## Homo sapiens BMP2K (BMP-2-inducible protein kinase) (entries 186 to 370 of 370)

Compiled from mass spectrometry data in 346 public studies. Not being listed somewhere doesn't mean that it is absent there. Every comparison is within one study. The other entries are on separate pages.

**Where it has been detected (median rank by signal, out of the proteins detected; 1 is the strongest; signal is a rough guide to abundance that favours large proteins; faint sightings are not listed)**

Flp-In T-REx 293 cells  rank 5200 of 8300 (1 study)
head and neck squamous cell carcinoma tumor  rank 5500 of 9200 (1 study)
HMC3 cells  rank 5100 of 8100 (2 studies, 5000 to 5300)
iPSC-derived cardiomyocytes  rank 5300 of 8600 (2 studies, 4100 to 6500)
medulloblastoma  rank 4900 of 7200 (1 study)
PC-3 cells  rank 5500 of 9000 (1 study)
SH-SY5Y cells  rank 5300 of 8500 (2 studies, 4200 to 6400)
MCF7 cells  rank 5100 of 7700 (2 studies, 4700 to 5500)
HepG2 cells  rank 5000 of 7300 (1 study)
ovarian tumor  rank 5300 of 8100 (2 studies, 5000 to 5500)
colon organoids  rank 5100 of 7500 (1 study)
embryonic stem cells  rank 5700 of 9300 (2 studies, 5600 to 5900)
NCI-H1975 cells  rank 5300 of 7900 (1 study)
A549 cells (Homo sapiens with Influenza A virus)  rank 5500 of 8600 (1 study)
A375 cells  rank 5500 of 8600 (2 studies, 5300 to 5700)
SK-MEL-147 cells  rank 5300 of 8000 (1 study)
DLD-1 cells  rank 5700 of 9300 (2 studies, 5300 to 6200)
U2OS cells  rank 5700 of 9000 (2 studies, 4700 to 6600)
1321N1 cells  rank 6200 of 11000 (1 study)
valve interstitial cells  rank 5200 of 7600 (1 study)
prostate cancer cells  rank 5900 of 9600 (1 study)
LPS141 cells  rank 5500 of 8200 (1 study)
trophectoderm-like cells  rank 5700 of 8600 (1 study)
leukemic stem/progenitor cells  rank 5500 of 7800 (1 study)
MV4-11 cells  rank 5700 of 8400 (2 studies, 4900 to 6500)
HEK293 Flp-In cells  rank 5800 of 8400 (1 study)
MAST109 cells  rank 5900 of 8700 (1 study)
PANC-1 cells  rank 5800 of 8400 (1 study)
embryoid bodies  rank 6500 of 9500 (1 study)
Merkel cell carcinoma xenograft tumor (Homo sapiens with Mus musculus)  rank 7000 of 11000 (1 study)

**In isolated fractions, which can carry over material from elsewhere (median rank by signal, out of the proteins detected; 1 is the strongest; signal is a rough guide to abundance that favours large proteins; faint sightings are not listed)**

K562 cells, lysosomes  rank 700 of 3700 (1 study)
foreskin fibroblasts, nucleus  rank 980 of 4500 (1 study)
K562 cells, lysosomal insoluble fraction  rank 910 of 3600 (1 study)
Huh7 cells, cytoplasm  rank 1700 of 5700 (1 study)
fibroblasts, organelles (Homo sapiens with Murine respirovirus)  rank 1900 of 6700 (1 study)
fibroblasts, organelles  rank 1900 of 6700 (1 study)

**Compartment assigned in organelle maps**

plasma membrane (UniProt gives nucleus)  NCI-H322 cells, U251 cells, HEK293 cells
nucleus  CFBE41o- cells

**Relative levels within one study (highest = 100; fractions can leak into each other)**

BT-549 cells 100, HCC1954 cells 78, SK-BR-3 cells 63, HCC1937 cells 57, down to MCF7 cells 43
BT-20 cells 100, CAL-51 cells 87, HCC38 cells 78, HCC1143 cells 69, down to T47D cells 44
MDA-MB-231 cells 100, BT-549 cells 97, SUM185PE cells 89, HCC1937 cells 80, down to MDA-MB-468 cells 37
liver sinusoidal endothelial cells 100, hepatic stellate cells 79, Kupffer cells 25, hepatocytes 14
foreskin fibroblasts 100, embryoid bodies 64, embryonic stem cells 55
foreskin fibroblasts 100, embryoid bodies 63, embryonic stem cells 50
UT-7 cells 100, HEL92.1.7 cells 74, SET-2 cells 53, KG-1a cells 45, down to SD-1 cells 2
PEER cells 100, SUP-B15 cells 100, TMD5 cells 98, MHH-CALL-4 cells 98, down to MOLT-14 cells 29
RPE1 cells 100, U2OS cells 64, HCT116 cells 63, HEK293T cells 49
K562 cells 100, BLM cells 36, Jurkat cells 33, SK-MEL-2 cells 29, down to MCF7 cells 6
MOLM-16 cells 100, K562 cells 71, NOMO-1 cells 35

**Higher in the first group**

primary B cells isolated from human peripheral blood and cultured | EBV infection (7 days) vs uninfected | 1.4-fold (n=3)
human bone marrow reticulocytes vs human circulating reticulocytes isolated from peripheral blood | bone marrow (immature) reticulocytes vs circulating reticulocytes | 1.7-fold (n=4)
brain microvessels isolated from post-mortem human cortex | development group (neonates and infants) vs children and adults | 1.8-fold (n=10)
human foreskin fibroblast line hFF | SBDS siRNA vs AllStars control siRNA, 4 days | 1.4-fold (n=3)
human hematopoietic stem cells cultured ex vivo | day 11 vs day 7 of culture | 3.7-fold (n=4)
human HT-1080 cells | NCGC-6782 (1 µM, 24 h) vs DMSO | 2-fold (n=4)
human imBMEP-A immortalized bone marrow erythroid progenitor cells | day 7 vs day 0 of differentiation | 2-fold (n=8)
induced hepatocytes differentiated from human iPSCs in culture vs human induced pluripotent stem cells | induced hepatocytes vs iPSCs, both control | 2.2-fold (n=5)
H9 human embryonic stem cells differentiating into induced neurons by NGN2 induction | day 1 vs day 0 of neuronal differentiation | 1.6-fold (n=2)
H9 human embryonic stem cells differentiating into induced neurons by NGN2 induction | day 2 vs day 0 of neuronal differentiation | 1.8-fold (n=2)
H9 human embryonic stem cells differentiating into induced neurons by NGN2 induction | day 4 vs day 0 of neuronal differentiation | 1.3-fold (n=2)
human iPSC-derived cells carrying doxycycline-inducible NGN2, cultured feeder-free | day 14 of neuronal induction vs undifferentiated iPSCs | 1.7-fold (n=3)
human iPSC-derived cardiomyocytes | day 60 vs day 5 of maturation, cTnC D65A mutant | 3.4-fold (n=3)
human induced pluripotent stem cells differentiated into keratinocytes in culture | passage 0 vs day 17 of differentiation | 2.6-fold (n=5)
human Ff-I01 iPSCs differentiated into hepatocyte-like cells in 2D culture | day 11 of differentiation vs day 0 iPSCs | 1.7-fold (n=3)
human Ff-I01 iPSCs differentiated into hepatocyte-like cells in 2D culture | day 13 of differentiation vs day 0 iPSCs | 2.5-fold (n=3)
human Ff-I01 iPSCs differentiated into hepatocyte-like cells in 2D culture | day 17 of differentiation vs day 0 iPSCs | 4.6-fold (n=2)
human Ff-I01 iPSCs differentiated into hepatocyte-like cells in 2D culture | day 21 of differentiation vs day 0 iPSCs | 2.9-fold (n=3)
human KASUMI-2 acute lymphoblastic leukemia cells | triciribine (24 h) vs DMSO (24 h) | 1.4-fold (n=4)
human MCF7 breast cancer cells | STARD7 shRNA knockdown vs control shRNA | 1.7-fold (n=3)
human MIA PaCa-2 pancreatic cancer cells | hydroxychloroquine vs water control | quantified only in HCQ (n=3)
primary human monocyte-derived macrophages differentiated in vitro from blood CD14+ monocytes | M2c (M-CSF, then IL-10) vs M1 (GM-CSF, then LPS and IFN-γ) | 2.7-fold (n=4)
human PaTu-8902 pancreatic cancer cells | 500 nM brequinar (7 days) vs DMSO | 1.4-fold (n=3)
human PaTu-8902 pancreatic cancer cells | 5 uM brequinar (7 days) vs DMSO | 1.8-fold (n=3)
human ReNcell neural stem cells differentiated into neurons | day 8 vs day 0 of neuronal induction, 2D culture | 1.6-fold (n=2)
human ReNcell neural stem cells differentiated into neurons | day 18 vs day 0 of neuronal induction, 2D culture | 1.8-fold (n=2)
human ReNcell neural stem cells differentiated into neurons | day 3 vs day 0 of neuronal induction, 3D culture | 1.8-fold (n=2)
human induced pluripotent stem cell-derived retinal pigment epithelium monolayers | 12 h after enzymatic dissociation vs undissociated monolayer | 1.4-fold (n=3)
human induced pluripotent stem cell-derived retinal pigment epithelium monolayers | 48 h after enzymatic dissociation vs undissociated monolayer | 1.4-fold (n=3)
human RPE1 cells arrested in G1 with palbociclib | palbociclib alone (enlarged) vs palbociclib plus Torin1 for 6 days | 1.7-fold (n=3)
PMA-differentiated human THP-1 macrophages vs human THP-1 cells | PMA-differentiated M0 macrophages vs undifferentiated THP-1 monocytes | 2.4-fold (n=3)
human U251 glioblastoma cells under continuous temozolomide treatment | temozolomide for 6 days vs untreated | 1.6-fold (n=5)
tissue-engineered human veins | reconditioning with whole blood vs decellularized | 1.4-fold (n=15)
human WI-38 fibroblast cells | aging vs control | 1.6-fold

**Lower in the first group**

human A1847 ovarian cancer cells | thalidomide-degrader-resistant vs parental | 1.7-fold (n=4)
washed human blood platelets incubated in platelet-rich plasma | TL12-186 (3 µM, 20 h) vs DMSO | 1.6-fold (n=3)
10-week cortical organoids differentiated from human induced pluripotent stem cells vs human induced pluripotent stem cells (UCLiOO017-A-1 line) | cortical organoids (IDMA medium) vs undifferentiated iPSCs | quantified only in iPSC (n=3)
normal human dermal fibroblasts cultured in vitro | conversion into adipocyte-like cells vs non-converted fibroblasts | 4.6-fold (n=6)
adipocytes differentiated in culture from stromal vascular fraction cells of human subcutaneous adipose tissue | rosiglitazone vs solvent control | 1.6-fold (n=7)
embryoid bodies differentiated from human hi12 iPSCs vs human hi12 induced pluripotent stem cells | embryoid bodies vs iPSCs | 1.4-fold (n=3)
human HCT116 cells with auxin-inducible degron-tagged UPF1 | auxin-induced UPF1 depletion (18 h) vs DMSO | 1.7-fold (n=5)
human HCT116 cells with auxin-inducible degron-tagged UPF1 | auxin-induced UPF1 depletion (24 h) vs DMSO | 1.7-fold (n=4)
left ventricular heart tissue of humans | Barth syndrome vs non-failing donors | 3.5-fold (n=13)
human HEK293T cells | MG132 vs DMSO in cysteine-free medium | 1.6-fold (n=4)
human HT29 colorectal cancer cells | PHD2 and GSTP1 double knockout vs control | 1.5-fold (n=3)
human Huh7 cells | 10 µM DUBTAC A1 (48 h) vs DMSO | 2.1-fold (n=3)
human hiPSC-derived Ngn2-induced neurons vs human hiPSCs | Ngn2-induced neurons (18 days) vs hiPSCs | 3.7-fold (n=2)
human induced pluripotent stem cells 201B7 vs human dermal fibroblasts HDF1388 in culture | iPSC 201B7 vs parental dermal fibroblasts | 4.8-fold (n=3)
human KOLF2.1J iPSCs differentiated into neurons in culture | day 7 of neuronal differentiation vs undifferentiated iPSCs | 1.7-fold (n=5)
human KOLF2.1J iPSCs differentiated into neurons in culture | day 14 of neuronal differentiation vs undifferentiated iPSCs | quantified only in day 0 (n=5)
human KOLF2.1J iPSCs differentiated into neurons in culture | day 21 of neuronal differentiation vs undifferentiated iPSCs | quantified only in day 0 (n=5)
human NGN3-inducible iPSC-derived neurons (NGN3m line) differentiated in culture | day 3 vs day 0 of doxycycline-induced NGN3 differentiation | 1.5-fold (n=3)
human NGN3-inducible iPSC-derived neurons (NGN3m line) differentiated in culture | day 5 vs day 0 of doxycycline-induced NGN3 differentiation | quantified only in Day 0 (n=3)
human NGN3-inducible iPSC-derived neurons (NGN3m line) differentiated in culture | day 5 vs day 3 of doxycycline-induced NGN3 differentiation | quantified only in Day 3 (n=3)
human K029A melanoma cells | chronic BRAF-inhibitor resistant vs parental, both DMSO-treated | 1.7-fold (n=3)
human MCF7 breast cancer cells | tamoxifen-resistant (TAMR) vs parental, both serum-starved and unstimulated | 1.8-fold (n=3)
serum-free culture medium of human MDA-MB-231 breast cancer cells | palbociclib (7 days) vs DMSO | 1.4-fold (n=3)
in vitro polarized macrophages derived from blood monocytes of healthy donors | M1 polarization (LPS + IFN-gamma) vs M2 polarization (IL-4 + IL-13) | 2-fold (n=3)
human high-grade serous ovarian cancer cells | MEK inhibitor (72 h) vs DMSO | quantified only in DMSO (n=3)
human SW1222 colorectal cancer cells | hypoxia vs normoxia, both at pH 6.4 | 1.7-fold (n=3)
human SW1222 colorectal cancer cells | acidic pH 6.4 vs pH 7.4, both in hypoxia | 1.6-fold (n=3)
PMA-differentiated human THP-1 macrophages | MVA infection (12 h) vs mock-infected (12 h) | 1.4-fold (n=2)
PMA-differentiated human THP-1 macrophages | MVA infection with cytosine arabinoside (12 h) vs mock-infected (12 h) | 1.4-fold (n=2)
chromatin fraction of human U2OS ARH3 knockout cells | olaparib vs DMSO, both ARH3 knockout with 90 min H2O2 | 1.5-fold (n=4)

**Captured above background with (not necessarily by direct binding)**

anti-HA pull-downs from human cultured cells arrested in mitosis with nocodazole and treated with BI-2536 | PLK1-3HA pull-down vs control pull-down | quantified only in PLK1-3HA (n=6)
anti-FLAG pull-downs from human HEK293 cells | FLAG-ACAD11 pull-down vs empty vector control pull-down | 2.2-fold (n=5)
pull-downs with recombinant AMP-Rlig1 from lysates of human HEK293 Rlig1-knockout cells vs pull-downs with beads alone from lysates of human HEK293 Rlig1-knockout cells | AMP-Rlig1 pull-down vs bead control, menadione-treated cells | 3.4-fold (n=3)
streptavidin pull-downs of biotinylated proteins from human HEK-293T cells transduced with lentiviral constructs | TurboID::SQSTM1 pull-down vs TurboID alone | 2.8-fold (n=4)
anti-AAK1 immunoprecipitates from human hTERT RPE1 cells | anti-AAK1 IP from wild-type vs AAK1 knockout cells | 6.5-fold (n=4)
immunoprecipitates from human induced pluripotent stem cells | anti-G9a pull-down vs control IgG pull-down | quantified only in G9a IP (n=3, technical repeats)
streptavidin pull-downs with biotinylated monobodies from human K562 cell lysate | AS25 monobody pull-down vs HA4 Y87A control monobody pull-down | quantified only in AS25 (n=3)
streptavidin BioID pull-downs from human LX-2 hepatic stellate cells | BirA-YAP pull-down vs BirA empty | 6.4-fold (n=3)
streptavidin BioID pull-downs from human LX-2 hepatic stellate cells | BirA-TAZ pull-down vs BirA empty | 14-fold (n=3)
streptavidin pull-downs of biotinylated proteins from human MRC-5/hTERT lung fibroblasts expressing TurboID fusions | IFNAR1-TurboID vs Lyn11-GFP-TurboID, no IFN-α2 | 24-fold (n=2)
streptavidin pull-downs of biotinylated proteins from human MRC-5/hTERT lung fibroblasts expressing TurboID fusions | IFNAR1-TurboID vs Lyn11-GFP-TurboID, both with IFN-α2 for 60 min | 25-fold (n=3)
streptavidin pull-downs of biotinylated proteins from human MRC-5/hTERT lung fibroblasts expressing TurboID fusions | IFNAR2-TurboID vs Lyn11-GFP-TurboID, no IFN-α2 | 3.5-fold (n=3)
anti-MFN2 immunoprecipitations from human MShef11 embryonic stem cells vs anti-IgG control immunoprecipitations from human MShef11 embryonic stem cells | MFN2 pull-down vs IgG control pull-down, in wild-type cells | 2.1-fold (n=3)
anti-IgG, anti-CXXC1 and anti-SETD1 immunoprecipitations from human multiple myeloma cells | CXXC1 pull-down vs IgG control | quantified only in CXXC1 IP (n=4)
streptavidin pull-downs from human RPMI8226 cells expressing TurboID-CSN5 | TurboID-CSN5 with biotin vs without biotin | 2.2-fold (n=3)
streptavidin pull-downs of biotinylated proteins from human U87-MG cells expressing doxycycline-induced MX2 constructs with TurboID | MX2-TurboID fusion vs TurboID released from MX2 (T2A control), no interferon | 2.7-fold (n=4)
streptavidin pull-downs of biotinylated proteins from human U87-MG cells expressing doxycycline-induced MX2 constructs with TurboID | MX2-TurboID fusion vs TurboID released from MX2 (T2A control), both infected with HSV-1 | 2.6-fold (n=4)

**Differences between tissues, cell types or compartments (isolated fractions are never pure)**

Homo sapiens A549 cells | late vs early endosomes, infected without amphotericin B | 2.7-fold lower (n=3)
extracellular vesicles isolated by density gradient from postmortem brain tissue of individuals with Alzheimer's disease | density fraction 4 (endo-lysosomal-enriched EVs) vs fraction 1 (plasma membrane-enriched EVs) | 4.9-fold higher (n=8)
Homo sapiens | cancer-associated fibroblasts vs cancer cell lines | 2.5-fold higher (n=3)
Homo sapiens | foreskin fibroblasts vs H9 embryonic stem cells | 1.8-fold higher (n=3)
Homo sapiens | foreskin fibroblasts vs HS980 embryonic stem cells | 2-fold higher (n=3)
Homo sapiens foreskin fibroblasts | nuclear vs cytoplasmic fraction, mock-infected | 9.4-fold higher (n=3)
Homo sapiens HEK293 cells | plasma membrane vs whole cell lysate | 15-fold higher (n=3)
Homo sapiens HEK293F cells | nuclear fraction vs cytoplasmic fraction | 3.5-fold higher (n=4)
Homo sapiens | hepatic stellate cells vs hepatocytes | 5.9-fold higher (n=3)
Homo sapiens | liver sinusoidal endothelial cells vs hepatocytes | 7.2-fold higher (n=3)

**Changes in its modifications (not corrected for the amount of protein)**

S1029 phosphorylation (Q9NSY1): human 59M ovarian cancer cells | CT45 siRNA vs control siRNA, untreated | 2.8-fold higher (n=4)
S1029 phosphorylation (Q9NSY1): human 59M ovarian cancer cells | CT45 siRNA vs control siRNA, carboplatin | 2.7-fold higher (n=4)
S1029 phosphorylation (Q9NSY1): human BT-474 cells | 10% serum (10 min) vs untreated | 2.4-fold lower (n=4)
S1029 phosphorylation (Q9NSY1): human cardiac myocytes (HCM) in culture | 10% serum (10 min) vs untreated | 1.8-fold lower (n=4)
S1029 phosphorylation (Q9NSY1): human ML-1 cells | 10% serum (10 min) vs untreated | 2.1-fold lower (n=4)
S1029 phosphorylation (Q9NSY1): human OVCAR5 ovarian cancer cells | cisplatin for 24 h vs untreated, V5-CT45 cells | quantified only in CT45 cisplatin 24h (n=4)
S1029 phosphorylation (Q9NSY1): human OVCAR-8 ovarian cancer cells | brigatinib (2.5 µM, 24 h) vs untreated | 2.3-fold lower (n=3)
S1029 and/or S1031 and/or S1032 phosphorylation (Q9NSY1): human Jurkat T cells | activation for 6 h vs unstimulated | 1.6-fold higher (n=3)
S1031 phosphorylation (Q9NSY1): human 59M ovarian cancer cells | CT45 siRNA vs control siRNA, untreated | 2.9-fold higher (n=4)
S1031 phosphorylation (Q9NSY1): human 59M ovarian cancer cells | CT45 siRNA vs control siRNA, carboplatin | 3.3-fold higher (n=4)
S1031 phosphorylation (Q9NSY1): human OVCAR5 ovarian cancer cells | cisplatin for 24 h vs untreated, V5-CT45 cells | quantified only in CT45 cisplatin 24h (n=4)
S1032 phosphorylation (Q9NSY1): human 59M ovarian cancer cells | CT45 siRNA vs control siRNA, untreated | 2.5-fold higher (n=4)
S1032 phosphorylation (Q9NSY1): human 59M ovarian cancer cells | CT45 siRNA vs control siRNA, carboplatin | 3.2-fold higher (n=4)
S1032 phosphorylation (Q9NSY1): human OVCAR5 ovarian cancer cells | cisplatin for 24 h vs untreated, V5-CT45 cells | quantified only in CT45 cisplatin 24h (n=4)
S1041 phosphorylation (Q9NSY1): human BT-474 cells | 10% serum (10 min) vs untreated | 3.1-fold lower (n=4)
S1041 phosphorylation (Q9NSY1): human DLD-1 cells | 10% serum (10 min) vs untreated | 49-fold lower (n=4)
S1107 phosphorylation (Q9NSY1): human BL-2 Burkitt lymphoma cells | 30 min anti-IgM stimulation vs unstimulated, both with DMSO solvent | 2.8-fold higher (n=2)
S1107 phosphorylation (Q9NSY1): human DLD-1 cells | 10% serum (10 min) vs untreated | 2.6-fold higher (n=4)
S1107 phosphorylation (Q9NSY1): human HaCaT cells | 10% serum (10 min) vs untreated | 5.3-fold higher (n=4)
S1107 phosphorylation (Q9NSY1): human hepatocellular carcinoma cells, phosphopeptide-enriched | glucagon vs vehicle | 2.4-fold higher (n=4)
S1107 phosphorylation (Q9NSY1): differentiated human SGBS adipocytes at day 12 | 2 µM rosiglitazone vs solvent control | quantified only in rosiglitazone (n=4)
S1111 phosphorylation (Q9NSY1): human cardiac myocytes (HCM) in culture | 10% serum (10 min) vs untreated | 2.5-fold higher (n=4)
S1111 phosphorylation (Q9NSY1): human HEK293 cells | 14H SGK inhibitor vs DMSO, both with IGF1 | 2.4-fold lower (n=3)
S1111 phosphorylation (Q9NSY1): human ML-1 cells | 10% serum (10 min) vs untreated | 3.1-fold higher (n=4)
S1114 phosphorylation (Q9NSY1): human BL-2 Burkitt lymphoma cells | 30 min anti-IgM stimulation vs unstimulated, both with DMSO solvent | 2.8-fold higher (n=2)
S1114 phosphorylation (Q9NSY1): human HEK293 cells | 14H SGK inhibitor vs DMSO, both with IGF1 | 2-fold lower (n=3)
S14 phosphorylation (Q9NSY1): human BL-2 Burkitt lymphoma cells | 30 min anti-IgM stimulation vs unstimulated, both with DMSO solvent | 1.7-fold lower (n=2)
S14 phosphorylation (Q9NSY1): human cardiac myocytes (HCM) in culture | 10% serum (10 min) vs untreated | 1.5-fold lower (n=4)
S14 phosphorylation (Q9NSY1): human retinal pigment epithelial cells | okadaic acid vs untreated | 1.7-fold higher (n=3)
S715 phosphorylation (Q9NSY1): human PANC-1 pancreatic carcinoma cells | vvDD-IL2 vaccinia virus infection vs mock | 1.5-fold lower (n=4)
S728 phosphorylation (Q9NSY1): human BL-2 Burkitt lymphoma cells | 30 min anti-IgM stimulation vs unstimulated, both with DMSO solvent | 2.1-fold higher (n=2)
S826 phosphorylation (Q9NSY1): human PANC-1 pancreatic carcinoma cells | vvDD-IL2 vaccinia virus infection vs mock | 2-fold lower (n=4)
S826 and/or T829 phosphorylation (Q9NSY1): differentiated human SGBS adipocytes at day 12 | 2 µM rosiglitazone vs solvent control | 2.6-fold higher (n=4)
S947 phosphorylation (Q9NSY1): washed blood platelets from healthy adult volunteers | CRP-XL (10 µg/ml, 5 min) vs resting | 1.5-fold lower (n=5)
S949 phosphorylation (Q9NSY1): FACS-sorted erythroid cells from in vitro differentiation of human CD34+ hematopoietic stem and progenitor cells | orthochromatic stage vs polychromatophilic stage | 2.4-fold higher (n=4)
S949 phosphorylation (Q9NSY1): human HCT116 cells | Salmonella infection (2 h) vs uninfected | 1.6-fold higher (n=3)
S949 phosphorylation (Q9NSY1): human OVCAR5 ovarian cancer cells | cisplatin for 24 h vs untreated, V5-CT45 cells | 1.6-fold lower (n=4)
S949 phosphorylation (Q9NSY1): human OVCAR-8 ovarian cancer cells | brigatinib (2.5 µM, 24 h) vs untreated | 1.7-fold lower (n=3)
S949 phosphorylation (Q9NSY1): human PANC-1 pancreatic carcinoma cells | vvDD-IL2 vaccinia virus infection vs mock | 1.7-fold lower (n=4)
S949 phosphorylation (Q9NSY1): human retinal pigment epithelial cells | USP7 inhibitor (2 h) vs untreated | 1.3-fold lower (n=3)
S949 phosphorylation (Q9NSY1): human retinal pigment epithelial cells | USP7 inhibitor (4 h) vs untreated | 1.4-fold lower (n=2)
S949 phosphorylation (Q9NSY1): human SW837 colorectal cancer cells | MRTX1257 (72 h) vs DMSO | 1.3-fold lower (n=4)
T1000 phosphorylation (Q9NSY1): human PANC-1 pancreatic carcinoma cells | vvDD-IL2 vaccinia virus infection vs mock | 2.1-fold lower (n=4)
T1014 phosphorylation (Q9NSY1): human HCT116 cells | Salmonella infection (30 min) vs uninfected | 2-fold lower (n=3)
T1014 phosphorylation (Q9NSY1): human HCT116 cells | Salmonella infection for 2 h vs 30 min | 1.7-fold higher (n=3)